Rattus norvegicus Kelch-like protein 11 (Klhl11)

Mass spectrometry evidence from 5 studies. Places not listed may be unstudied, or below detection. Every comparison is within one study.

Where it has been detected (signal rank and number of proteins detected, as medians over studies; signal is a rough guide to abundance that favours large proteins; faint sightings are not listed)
- heart primordium: no. 4300 of 7200 (1 study)
- hippocampus: no. 4700 of 8500 (2 studies, 4100 to 5300)
- INS-1E cells: no. 5700 of 10000 (1 study)

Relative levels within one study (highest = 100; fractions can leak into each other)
- fractions of INS-1E cells: cytoplasm 100, whole 44, nucleus 20, membranes 10

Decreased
- thapsigargin 200 nM (16 h) vs untreated — rat INS-1E insulinoma cells — 1.5x (n=2)
- thapsigargin 200 nM (24 h) vs untreated — rat INS-1E insulinoma cells — 1.5x (n=2)

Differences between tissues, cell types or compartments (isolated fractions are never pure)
- cytoplasm vs total lysate — Rattus norvegicus INS-1E cells — 1.6x higher (n=3)
- membrane fraction vs total lysate — Rattus norvegicus INS-1E cells — 5.2x lower (n=3)